== Vesicle-associated membrane protein-associated protein A (Vapa) in Rattus norvegicus ==

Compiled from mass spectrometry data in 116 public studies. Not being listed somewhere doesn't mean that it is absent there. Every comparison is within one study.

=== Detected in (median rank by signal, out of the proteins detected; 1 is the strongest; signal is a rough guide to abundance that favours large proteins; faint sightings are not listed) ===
- trigeminal ganglion | rank 230 of 4800 (1 study)
- medial prefrontal cortex | rank 230 of 4500 (1 study)
- cortical neurons | rank 210 of 3300 (2 studies, 180 to 230)
- oligodendrocyte precursor cells | rank 210 of 3400 (1 study)
- nucleus accumbens | rank 280 of 5900 (2 studies, 250 to 300)
- testis | rank 230 of 3000 (4 studies, 160 to 1500)
- bone marrow mesenchymal stromal cells | rank 360 of 7300 (1 study)
- blood | rank 160 of 1400 (1 study)
- cerebellar white matter | rank 320 of 4900 (1 study)
- cerebral cortex | rank 290 of 3900 (1 study)
- cerebellum molecular layer | rank 350 of 5100 (1 study)
- neocortex | rank 310 of 3300 (1 study)
- RCS cells | rank 320 of 3400 (1 study)
- cultured neuronal cells | rank 460 of 6300 (1 study)
- glomerulus | rank 460 of 6200 (1 study)
- spinal cord | rank 490 of 6200 (3 studies, 390 to 610)
- atrial cardiomyocytes | rank 420 of 4400 (1 study)
- R28 cells | rank 410 of 4200 (1 study)
- muscle | rank 240 of 1400 (1 study)
- lung | rank 470 of 5100 (3 studies, 260 to 2700)
- left ventricle | rank 490 of 5400 (1 study)
- submandibular gland | rank 470 of 4700 (1 study)
- medial amygdala | rank 480 of 4500 (1 study)
- hippocampus | rank 450 of 4000 (11 studies, middle half 380 to 600)
- left atrium | rank 560 of 5600 (1 study)
- spleen | rank 390 of 2600 (1 study)
- cardiomyocyte-neuron co-culture | rank 380 of 2500 (1 study)
- right atrium | rank 610 of 5700 (1 study)
- cardiomyocytes | rank 480 of 3500 (4 studies, 300 to 740)
- brain | rank 430 of 2800 (7 studies, 320 to 640)
- Sertoli cells | rank 550 of 4400 (1 study)
- kidney tubules | rank 670 of 5900 (1 study)
- cardiac fibroblasts | rank 460 of 2800 (1 study)
- prostate | rank 550 of 3900 (1 study)
- NR8383 cells | rank 540 of 3700 (2 studies, 380 to 690)
- primitive heart tube | rank 800 of 7100 (1 study)
- astrocytes | rank 480 of 2200 (2 studies, 440 to 520)
- heart primordium | rank 870 of 7200 (1 study)
- liver | rank 600 of 3300 (12 studies, middle half 400 to 820)
- neurointermediate lobe of pituitary | rank 920 of 7400 (2 studies, 840 to 1000)
- lateral septum | rank 660 of 3800 (1 study)
- spinal dorsal horn | rank 460 of 1700 (1 study)
- heart ventricle | rank 540 of 2100 (1 study)
- ovary | rank 580 of 2400 (1 study)
- right ventricle | rank 680 of 3200 (2 studies, 670 to 700)
- liver microtissues | rank 360 of 880 (1 study)
- frontal cortex | rank 950 of 5800 (2 studies, 200 to 1700)
- INS-1E cells | rank 1000 of 6300 (2 studies, 700 to 1300)
- heart | rank 580 of 2100 (14 studies, middle half 440 to 810)
- heart left ventricle | rank 730 of 3300 (4 studies, 460 to 1000)
- kidney | rank 700 of 2900 (5 studies, 550 to 3100)
- tibialis anterior muscle | rank 350 of 640 (1 study)
- ependymal cells | rank 470 of 1100 (1 study)
- plantaris muscle | rank 510 of 1100 (1 study)
- thymus | rank 970 of 3800 (1 study)
- retina | rank 430 of 690 (1 study)
- C6 cells | rank 460 of 770 (1 study)
- spermatocytes | rank 1100 of 4300 (1 study)
- spermatids | rank 1100 of 4200 (1 study)
- cochlea | rank 810 of 2000 (1 study)
- NR8383 macrophages | rank 660 of 1300 (1 study)
- skeletal muscle | rank 950 of 2600 (2 studies, 250 to 1700)
- PC12 cells | rank 1200 of 3700 (2 studies, 410 to 2000)
- primary hepatocytes | rank 960 of 2200 (1 study)
- INS-1 832/13 cells | rank 1200 of 3200 (1 study)
- colon | rank 910 of 1800 (1 study)
- INS-1 cells | rank 1800 of 5000 (1 study)

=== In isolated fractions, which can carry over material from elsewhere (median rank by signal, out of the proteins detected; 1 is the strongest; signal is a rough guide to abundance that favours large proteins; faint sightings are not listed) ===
- spermatids, manchette | rank 34 of 1700 (1 study)
- L6 myoblasts, membranes | rank 120 of 6200 (1 study)
- brain, synaptic vesicles | rank 190 of 2300 (2 studies, 160 to 220)
- right ventricle, mitochondria | rank 280 of 2500 (1 study)
- INS-1E cells, membranes | rank 630 of 9300 (1 study)
- hippocampus, synaptoneurosomes | rank 440 of 3800 (1 study)
- hippocampus, synaptosomes | rank 340 of 2100 (1 study)
- liver, microsomes | rank 600 of 5400 (1 study)
- cultured neurons, membranes | rank 400 of 2300 (1 study)
- cultured neuronal cells, culture medium | rank 460 of 2900 (1 study)
- striatum, membranes | rank 440 of 2400 (1 study)
- frontal cortex, synaptosomes | rank 1300 of 6700 (1 study)
- INS-1E cells, nucleus | rank 1800 of 9300 (1 study)

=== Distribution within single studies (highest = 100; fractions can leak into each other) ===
- testis 100, skeletal muscle 83, lung 40, kidney 32
- fractions of INS-1E cells: membranes 100, whole 40, nucleus 33, cytoplasm 1

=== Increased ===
- rat PC12 cells (total cell lysate); ATG5 knockout vs wild type: 14x (n=3)

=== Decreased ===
- neonatal rat ventricular myocytes in culture; Tbx18 transduction vs GFP transduction: 1.3x (n=5)

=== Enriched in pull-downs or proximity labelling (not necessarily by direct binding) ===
- anti-AKAP2 immunoprecipitations from primary rat cardiac fibroblasts; AKAP2 immunoprecipitation vs control IgG: 2.6x (n=3)
- streptavidin pull-downs from adult rat cardiomyocytes expressing Cavβ2b-V5-APEX2, treated with biotin-phenol; biotinylated (+H2O2) vs non-activated (-H2O2) Cavβ2b-APEX2 pull-down: quantified only in with H2O2 (n=3)

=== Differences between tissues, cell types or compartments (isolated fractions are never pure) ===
- Rattus norvegicus INS-1E cells; cytoplasm vs total lysate: 40x lower (n=3)
- Rattus norvegicus INS-1E cells; membrane fraction vs total lysate: 2x higher (n=3)
- Rattus norvegicus; leg muscle vs kidney: 2.6x higher (n=4)
- Rattus norvegicus; testis vs liver, both fresh frozen: 1.7x higher (n=4)
- Rattus norvegicus; testis vs kidney: 3x higher (n=4)

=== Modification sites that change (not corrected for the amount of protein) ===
- S164 phosphorylation (Q9Z270): differentiated rat L6 myotubes; AICAR and A-769662 vs untreated: 3.3x higher (n=3)
- S164 phosphorylation (Q9Z270): differentiated rat L6 myotubes; thapsigargin vs untreated: 4.3x higher (n=4)